Title: Proteins on replicating sperm chromatin in Xenopus laevis egg extract during S-phase (1 to 230 of 461)

Demembranated sperm chromatin was added to interphase Xenopus laevis egg extract, where it assembles into nuclei and replicates once. The chromatin was isolated midway through S-phase and its bound proteins identified by mass spectrometry. Before the reaction, the extract had been immunodepleted either with control IgG or with antibodies against DONSON, a factor needed to load Cdc45 and GINS onto Mcm2–7 and form the active CMG helicase. This page pools chromatin from both extracts.

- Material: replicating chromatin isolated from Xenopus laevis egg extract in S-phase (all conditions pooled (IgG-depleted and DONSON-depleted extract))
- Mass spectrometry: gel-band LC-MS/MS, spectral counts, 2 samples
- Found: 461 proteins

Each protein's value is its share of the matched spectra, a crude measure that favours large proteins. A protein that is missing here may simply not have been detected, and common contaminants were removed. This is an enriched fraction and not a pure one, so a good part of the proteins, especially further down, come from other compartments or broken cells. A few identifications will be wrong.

actg1 (Actin, cytoplasmic 2) [A2BDB0]: 120000 ppm; krt8.L (Keratin, type II cytoskeletal 8) [A0A974DRN8]: 32000 ppm; P62799 (Histone H4): 23000 ppm; hspa8.L (Heat shock 70 kDa protein) [Q7ZTK6]: 19000 ppm; plec.S (Plectin isoform X1) [A0A8J1L4U2]: 19000 ppm; P06900 (Histone H2B 1.2): 18000 ppm; lmnb3.L (Lamin-B3) [P10999]: 18000 ppm; mcm2 (DNA replication licensing factor mcm2) [P55861]: 18000 ppm; h1-8.S (B4 protein) [Q5XHJ2]: 15000 ppm; rpa1 (Replication protein A 70 kDa DNA-binding subunit) [Q01588]: 15000 ppm; mmcm3 (Maternal DNA replication licensing factor mcm3) [P49739]: 15000 ppm; XELAEV_18009263mg (SWI/SNF-related matrix-associated actin-dependent regulator of chromatin subfamily A member 5) [A0A974DSD6]: 14000 ppm; P62972 (Polyubiquitin): 14000 ppm; mcm5-a (DNA replication licensing factor mcm5-A) [P55862]: 13000 ppm; krt19.L (Keratin, type I cytoskeletal 19) [A0A8J0TRW3]: 13000 ppm; mmcm6 (Maternal DNA replication licensing factor mcm6) [Q5FWY4]: 13000 ppm; nup93 (Nuclear pore complex protein Nup93) [Q7ZX96]: 12000 ppm; ranbp2.L (Nuclear pore complex protein Nup153) [A0A8J1MB46]: 12000 ppm; XELAEV_18013609mg (IF rod domain-containing protein) [A0A974DQY3]: 12000 ppm; mcm7-b (DNA replication licensing factor mcm7-B) [Q7ZXB1]: 11000 ppm; LOC108699999 (Filamin-A isoform X1) [A0A8J1LP05]: 10000 ppm; mcm4-b (DNA replication licensing factor mcm4-B) [P30664]: 10000 ppm; rif1.S (Replication timing regulatory factor 1 S homeolog) [I6N3H5]: 10000 ppm; LOC108700788 (Importin subunit beta-like isoform X1) [A0A8J1LV55]: 10000 ppm; nup205.S (MGC83295 protein) [Q642R6]: 9900 ppm.
baz1a.L (Bromodomain adjacent to zinc finger domain protein 1A) [A0A1L8FAQ0]: 9600 ppm; nup153.S (Nuclear pore complex protein Nup153) [A0A1L8FSD4]: 9300 ppm; ahctf1 (Protein ELYS) [Q5U249]: 8400 ppm; FFA-1 (Bifunctional 3'-5' exonuclease/ATP-dependent helicase WRN) [Q6GPM6]: 8100 ppm; baz1b (Tyrosine-protein kinase BAZ1B) [A8DZJ1]: 7900 ppm; h2ac1.S (Histone H2A) [Q6DKE3]: 7700 ppm; top2a.L (DNA topoisomerase 2) [Q6INT0]: 7600 ppm; Q6PI79 (Histone H3.3): 7100 ppm; tubb4 (Tubulin beta-4 chain) [P30883]: 7100 ppm; cttn.L (Cortactin L homeolog) [Q6GNQ0]: 6100 ppm; rangap1.L (Ran GTPase-activating protein 1) [Q7ZY43]: 6000 ppm; nup98l.L (Nuclear pore complex protein Nup98-Nup96) [A0A8J1MAR3]: 5900 ppm; nup153.L (Nuclear pore complex protein Nup153) [A0A8J1KYA8]: 5400 ppm; act3 (Actin, alpha skeletal muscle 3) [P04752]: 5000 ppm; incenp-a (Inner centromere protein A) [O13024]: 5000 ppm; numa1.S (Nuclear mitotic apparatus protein 1 S homeolog isoform X1) [A0A1L8HBI9]: 4700 ppm; XELAEV_18000200mg (Glyceraldehyde-3-phosphate dehydrogenase) [A0A974GYV3]: 4500 ppm; nup155.L (Nuclear pore complex protein Nup155) [Q7ZWL0]: 4500 ppm; XELAEV_18021930mg (Nuclear pore complex protein Nup160) [A0A974HN51]: 4400 ppm; rcc1.S (Regulator of chromosome condensation isoform X1) [A0A8J0UI60]: 4200 ppm; mdc1.L (Mediator of DNA damage checkpoint protein 1) [A0A8J0TJ65]: 4000 ppm; nup107.S (Nuclear pore complex protein) [A0A8J0UTW4]: 4000 ppm; XELAEV_18025631mg (Nucleoprotein TPR) [A0A974D021]: 3900 ppm; XELAEV_18017872mg (Tubulin alpha chain) [A0A974HTA2]: 3900 ppm; XELAEV_18018579mg (Nuclear pore complex protein Nup133) [A0A974DD84]: 3800 ppm.
atad2b.L (ATPase family, AAA domain containing 2B L homeolog isoform X1) [A0A1L8GBQ6]: 3800 ppm; XELAEV_18045881mg (Keratin, type I cytoskeletal 19) [A0A974BS38]: 3800 ppm; tmpo.L (Lamina associated protein 2-beta isoform) [O73766]: 3800 ppm; LOC398496 (LOC398496 protein) [Q7ZWS3]: 3800 ppm; actn4.S (Actinin alpha 4 S homeolog isoform X2) [A0A8J1LN98]: 3700 ppm; pcna (Proliferating cell nuclear antigen) [P18248]: 3600 ppm; vcp (Transitional endoplasmic reticulum ATPase) [P23787]: 3600 ppm; dsp.L (Desmoplakin isoform X1) [A0A8J0VP13]: 3300 ppm; aurkb-a (Aurora kinase B-A) [Q6DE08]: 3200 ppm; MGC115599 (MGC115599 protein) [Q4KLR3]: 3100 ppm; nup85 (Nuclear pore complex protein Nup85) [Q68FJ0]: 3000 ppm; nup188.S (Nucleoporin NUP188) [A0A1L8F1N1]: 2800 ppm; supt16h (FACT complex subunit SPT16) [Q9W603]: 2800 ppm; cdca9 (Borealin-2) [Q4V7H8]: 2800 ppm; XELAEV_18022251mg (Metastasis-associated protein MTA2) [A0A974D313]: 2800 ppm; ran (GTP-binding nuclear protein Ran) [P52301]: 2700 ppm; nup214.L (Nuclear pore complex protein Nup214) [Q9PVZ2]: 2700 ppm; XELAEV_18029122mg (Nucleoporin Nup43) [A0A974CR38]: 2600 ppm; mki67.S (Marker of proliferation Ki-67 S homeolog) [Q08BU2]: 2600 ppm; rpa2-a (Replication protein A 32 kDa subunit-A) [Q6IP18]: 2600 ppm; XELAEV_18046070mg (PCI domain-containing protein) [A0A974BSZ1]: 2600 ppm; LOC108719847 (Supervillin isoform X1) [A0A8J1L1B5]: 2600 ppm; hsp90ab1 (Heat shock cognate protein HSP 90-beta) [Q6AZV1]: 2600 ppm; XELAEV_18029035mg (Protein ELYS) [A0A974CRE8]: 2500 ppm; krt18-a (Keratin, type I cytoskeletal 18-A) [P08802]: 2500 ppm.
actr3-b (Actin-related protein 3-B) [A0A1L8EV45]: 2500 ppm; cgn (Cingulin) [Q9PTD7]: 2500 ppm; actr2-a (Actin-related protein 2-A) [Q7ZTP2]: 2400 ppm; XELAEV_18027426mg (26S proteasome non-ATPase regulatory subunit 2) [A0A974HKA0]: 2400 ppm; XELAEV_18036419mg (F-actin-capping protein subunit beta) [A0A974HD07]: 2400 ppm; nup54.S (54 kDa nucleoporin) [A0A8J1LKZ2]: 2300 ppm; rcc1 (Regulator of chromosome condensation) [P25183]: 2300 ppm; upk3a.L (LOC398743 protein) [Q75W53]: 2300 ppm; baz1a.S (Bromodomain adjacent to zinc finger domain protein 1A) [A0A1L8EZM3]: 2300 ppm; ranbp2.S (E3 SUMO-protein ligase RanBP2) [A0A8J0UNV9]: 2200 ppm; chd4.L (Chromodomain helicase DNA binding protein 4 L homeolog isoform X1) [A0A8J0T5U5]: 2200 ppm; blm.L (RecQ-like DNA helicase BLM) [A0A1L8H1D5]: 2200 ppm; arpc1a-a (Actin-related protein 2/3 complex subunit 1A-A) [Q8AVT9]: 2200 ppm; ubn2.L (Ubinuclein-2) [A0A974D4G4]: 2100 ppm; znf462.L (Zinc finger protein 462) [A0A1L8HYI8]: 2100 ppm; psmd1.S (26S proteasome non-ATPase regulatory subunit 1) [Q498L1]: 2100 ppm; upk1a.L (Uroplakin 1A L homeolog isoform X1) [A0A1L8FPJ0]: 2000 ppm; myo18a.L (Unconventional myosin-XVIIIa) [A0A8J1M7K6]: 2000 ppm; kpna1 (Importin subunit alpha-5) [P52170]: 2000 ppm; XELAEV_18013773mg (Nucleoporin p58/p45) [A0A974HZB8]: 2000 ppm; XELAEV_18018359mg (Treslin N-terminal domain-containing protein) [A0A974DE32]: 2000 ppm; rfc3.L (Replication factor C subunit 3) [Q4QQP4]: 2000 ppm; ssrp1 (FACT complex subunit SSRP1) [Q9W602]: 2000 ppm; mtbp (Mdm2-binding protein) [Q6NRW0]: 1900 ppm; XELAEV_18043499mg (Rae1 protein homolog) [A0A974H2F2]: 1900 ppm.
psmc2.S (26S proteasome regulatory subunit 7) [A0A1L8GTU4]: 1900 ppm; LOC108699444 (E3 ubiquitin-protein ligase RNF213 isoform X1) [A0A8J1LJB5]: 1900 ppm; eef1as (Elongation factor 1-alpha, somatic form) [P13549]: 1900 ppm; lmnb1.S (Lamin-B1.S) [P09010]: 1900 ppm; arpc2-b (Actin-related protein 2/3 complex subunit 2-B) [Q6IRB1]: 1800 ppm; XELAEV_18024337mg (Inner centromere protein) [A0A974HL52]: 1700 ppm; P08776 (Keratin, type II cytoskeletal 8): 1700 ppm; nup37.L (Nucleoporin Nup37) [Q66IZ6]: 1700 ppm; XELAEV_18022865mg (Anillin) [A0A974HNK3]: 1700 ppm; LOC100037030 (Pyruvate kinase) [A1L3K2]: 1700 ppm; nup62.L (Nuclear pore glycoprotein p62) [A0A8J1LET0]: 1700 ppm; cabin1.L (Calcineurin-binding protein cabin-1) [A0A1L8I0F0]: 1700 ppm; flnb.L (Filamin-B isoform X1) [A0A8J0TYC4]: 1700 ppm; seh1l-a (Nucleoporin SEH1-A) [Q4FZW5]: 1700 ppm; A0A974HZ04 (Replication factor C subunit 2): 1700 ppm; XELAEV_18012600mg (Serine/arginine repetitive matrix protein 1) [A0A974DPT4]: 1600 ppm; XELAEV_18020252mg (Drebrin-like protein) [A0A974HQB4]: 1600 ppm; NabKin (Kinesin-like protein KIF14) [R4JU55]: 1600 ppm; pole.L (DNA polymerase epsilon catalytic subunit) [A0A1L8HZP3]: 1600 ppm; XELAEV_18000122mg (SWI/SNF-related matrix-associated actin-dependent regulator of chromatin subfamily A member 5) [A0AA97PYP6]: 1600 ppm; ehmt1.L (Histone-lysine N-methyltransferase EHMT1 isoform X1) [A0A8J0TFV3]: 1600 ppm; hira (Protein HIRA) [Q8QFR2]: 1600 ppm; wiz.L (Protein Wiz isoform X1) [A0A8J0ULA0]: 1600 ppm; mki67 (Mki67 protein) [Q0VA85]: 1600 ppm; capza1.L (F-actin-capping protein subunit alpha) [A0A1L8HF09]: 1500 ppm.
tuba (Tubulin alpha chain) [P08537]: 1500 ppm; XELAEV_18041326mg (26S proteasome regulatory subunit 4) [A0A974C1W1]: 1500 ppm; psmd13.S (26S proteasome non-ATPase regulatory subunit 13) [Q66IX2]: 1500 ppm; fancm.L (ATP-dependent RNA helicase FANCM) [D5MDW0]: 1500 ppm; myh9.L (Myosin-9) [O93522]: 1500 ppm; nup88.S (Nucleoporin 88kDa S homeolog) [Q6DDV7]: 1500 ppm; hspa5.S (Endoplasmic reticulum chaperone BIP) [Q8AVE3]: 1500 ppm; A0A8J0U0G3 (Neurabin-1): 1500 ppm; rpa3.L (LOC495401 protein) [Q5U510]: 1400 ppm; orc1.L (Origin recognition complex subunit 1) [P70049]: 1400 ppm; gatad2a.S (Uncharacterized protein LOC100158394 isoform X1) [A0A8J0U284]: 1400 ppm; ubtf-a (Nucleolar transcription factor 1-A) [P25979]: 1400 ppm; lima1.L (LIM domain and actin binding 1 L homeolog) [Q5XH65]: 1400 ppm; elk4.S (ELK4, ETS transcription factor S homeolog isoform X1) [A0A8J1MC10]: 1400 ppm; nup210.L (Nuclear pore membrane glycoprotein 210) [A0A8J0U374]: 1400 ppm; LOC108707919 (Fanconi anemia group B protein) [A0A1L8HCW5]: 1400 ppm; sumo3 (Small ubiquitin-related modifier 3) [Q7SZ22]: 1400 ppm; psmc5 (26S proteasome regulatory subunit 8) [P46470]: 1300 ppm; hspa1l.S (Heat shock 70 kDa protein) [Q8AVE2]: 1300 ppm; Psmc6 (26S proteasome regulatory subunit 10B) [Q7ZX98]: 1300 ppm; XELAEV_18045560mg (DNA topoisomerase) [A0A974C161]: 1300 ppm; nup35.L (Nucleoporin NUP53) [Q90XA9]: 1300 ppm; XELAEV_18026281mg (Protein enabled homolog) [A0A974HJ54]: 1300 ppm; P06892 (Histone H1A): 1300 ppm; topbp1-A (DNA topoisomerase 2-binding protein 1-A) [Q800K6]: 1300 ppm.
sall4.L (Homeotic protein spalt-major) [A0A1L8ESQ6]: 1300 ppm; XELAEV_18010694mg (Activator 1 subunit 5) [A0A974I267]: 1300 ppm; coro1c.L (Coronin) [A0A1L8HZY6]: 1300 ppm; cbx3.L (Chromobox 3 L homeolog isoform X1) [A0A8J0VMP3]: 1200 ppm; XELAEV_18013400mg (ATP synthase subunit beta) [A0A974DRZ4]: 1200 ppm; rpsa (Small ribosomal subunit protein uS2) [Q3ZM03]: 1200 ppm; dnmt1 (DNA (cytosine-5)-methyltransferase) [Q6GQH0]: 1200 ppm; fanci.L (FA complementation group I L homeolog isoform X1) [A0A1L8H0X8]: 1200 ppm; coil (Coilin) [Q09003]: 1200 ppm; atad5.L (ATPase family AAA domain-containing protein 5 isoform X1) [A0A8J1LW67]: 1200 ppm; LOC108696751 (Uroplakin-2-like) [A0A8J0TBU3]: 1200 ppm; dppa2.L (Developmental pluripotency associated 2 L homeolog isoform X1) [A0A8J0U3V4]: 1200 ppm; fancd2.L (FA complementation group D2 L homeolog isoform X1) [A0A1L8GP71]: 1200 ppm; LOC108716177 (microcephalin-like) [A0A8J1KSD0]: 1200 ppm; XELAEV_18047247mg (Nucleoporin NUP53) [A0A974BUH9]: 1200 ppm; cltc.L (Clathrin heavy chain) [A0A8J1M5G2]: 1200 ppm; pola1 (DNA polymerase alpha catalytic subunit) [Q9DE46]: 1100 ppm; rbbp7 (Histone-binding protein RBBP7) [Q8AVH1]: 1100 ppm; XELAEV_18011800mg (Tyrosine-protein kinase BAZ1B) [A0A974DMJ9]: 1100 ppm; hmgb2.L (High mobility group protein B2) [Q91764]: 1100 ppm; atad2.S (ATPase family AAA domain-containing protein 2) [A0A8J1L5R7]: 1100 ppm; dbn1.L (Drebrin) [A0A974DAZ4]: 1100 ppm; vasp.L (Vasodilator-stimulated phosphoprotein) [Q6GQB0]: 1100 ppm; nup50.S (Nuclear pore complex protein Nup50) [Q6DCU3]: 1100 ppm; XELAEV_18013592mg (Aladin seven-bladed propeller domain-containing protein) [A0A974DPV8]: 1000 ppm.
znf518a.L (Zinc finger protein 518A) [A0A1L8FJ56]: 1000 ppm; XB5882685.L (Cell division cycle-associated protein 7 isoform X1) [A0A8J0U8Q3]: 1000 ppm; atr (Serine/threonine-protein kinase atr) [Q9DE14]: 1000 ppm; actn4.L (Uncharacterized protein LOC734930 isoform X2) [A0A8J1LHD8]: 1000 ppm; macroh2a2.L (Core histone macro-H2A) [Q7T0S0]: 1000 ppm; sec13.S (Protein SEC13 homolog) [Q7ZYJ8]: 1000 ppm; faap100.L (Uncharacterized protein LOC414454 isoform X2) [A0A8J1LPM8]: 1000 ppm; h1-8.L (Protein B4-like) [A0A1L8GPI9]: 1000 ppm; hic2.S (Hypermethylated in cancer 1 protein) [A0A8J0UA33]: 950 ppm; efhd1.L (EF-hand domain family member D1 L homeolog) [Q6GP23]: 950 ppm; xrcc6.L (DNA helicase) [Q6AZR6]: 950 ppm; zmym3.L (Zinc finger MYM-type protein 3) [A0A1L8F6Y9]: 940 ppm; kpna2.L (Importin subunit alpha) [Q7ZYI0]: 940 ppm; LOC100037034 (phosphopyruvate hydratase) [A1L3K7]: 930 ppm; XELAEV_18004708mg (Fanconi anaemia group A protein N-terminal domain-containing protein) [A0A974GZP0]: 890 ppm; trim28.S (Transcription intermediary factor 1-beta isoform X1) [A0A1L8FGJ0]: 880 ppm; tubal3.2.L (Tubulin alpha chain) [A0A8J0UQF0]: 870 ppm; hdac1-a (Probable histone deacetylase 1-A) [Q91695]: 870 ppm; rad52.S (DNA repair protein RAD52 homolog) [A0A1L8GQQ7]: 870 ppm; psma4.L (Proteasome subunit alpha type) [Q3KPN6]: 870 ppm; cttn.S (Cortactin S homeolog) [B7ZQN6]: 860 ppm; kpna6.L (Importin subunit alpha) [Q70PC5]: 860 ppm; erlin2-b (Erlin-2-B) [Q6DKC0]: 860 ppm; abcf1.L (ATP-binding cassette sub-family F member 1) [Q66J73]: 860 ppm; ldhc (L-lactate dehydrogenase C chain) [P42121]: 850 ppm.
eef2.S (Elongation factor 2) [A0A8J0UBF2]: 850 ppm; pold1.L (DNA polymerase) [Q642R8]: 810 ppm; lgals3.L (Galectin) [Q7ZSY1]: 810 ppm; ehmt2.L (Histone-lysine N-methyltransferase EHMT2 isoform X1) [A0A8J0TJX1]: 810 ppm; hcfc1.S (Host cell factor 1) [Q640G9]: 800 ppm; MBD3 (Methyl-CpG binding protein MBD3) [Q9PUM9]: 790 ppm; etaa1.L (ETAA1, ATR kinase activator L homeolog) [Q6DFK4]: 790 ppm; ipo7.L (Importin 7 L homeolog) [O42480]: 790 ppm; atp5f1a (ATP synthase F(1) complex subunit alpha, mitochondrial) [P08428]: 780 ppm; ywhaz (14-3-3 protein zeta) [Q91896]: 780 ppm; rad23b.L (UV excision repair protein RAD23) [Q505M5]: 780 ppm; lmnb3.S (Lamin-L(III)) [Q32NH4]: 780 ppm; ruvbl2 (RuvB-like 2) [Q9DE27]: 780 ppm; XELAEV_18008749mg (T-complex protein 1 subunit eta) [A0A974I052]: 780 ppm; lmnb1.L (Lamin B1 L homeolog) [Q8AVZ3]: 780 ppm; pole3.L (DNA polymerase epsilon subunit 3) [Q6WSQ3]: 780 ppm; suv39h1 (Histone-lysine N-methyltransferase SUV39H1) [Q6NRE8]: 770 ppm; psma7-a (Proteasome subunit alpha type-7-A) [Q9PVY6]: 720 ppm; rad50.L (DNA repair protein RAD50.L) [A0A1L8GXM0]: 720 ppm; rps3-a (Small ribosomal subunit protein uS3A) [P02350]: 710 ppm; psmd6.S (26S proteasome non-ATPase regulatory subunit 6) [Q5XGT1]: 710 ppm; fancg.S (FA complementation group G S homeolog) [A6Y874]: 710 ppm; psmc3-b/psmc3-a (26S proteasome regulatory subunit 6A-B) [O42586]: 710 ppm; XELAEV_18038198mg (Large ribosomal subunit protein uL11) [A0A974H791]: 710 ppm; cenps (Centromere protein S) [Q6NRI8]: 710 ppm.
ruvbl1 (RuvB-like 1) [Q9DE26]: 700 ppm; LOC100462920 (Cell division cycle associated 2 isoform X1) [A0A8J1MH99]: 700 ppm; nup50.L (Nuclear pore complex protein Nup50) [A0A8J1MHF5]: 700 ppm; rfc1.L (Replication factor C subunit 1) [A0A974DXM6]: 650 ppm; xrcc5.L (X-ray repair cross-complementing protein 5) [Q6DDS9]: 640 ppm.

Core histones, the linker histone B4 and the Mcm2–7 licensing helicase sit near the top, along with RPA, Rif1, lamin B3 and many nuclear pore proteins, as expected for chromatin that has been assembled into nuclei. Because half of the material comes from DONSON-depleted extract, where replication does not start, replisome components are under-represented and Mcm2–7 may be over-represented compared with normally replicating chromatin. Actin, keratins 8 and 19, plectin and filamin are abundant egg cytoskeletal proteins that co-sediment with the crude chromatin pellet.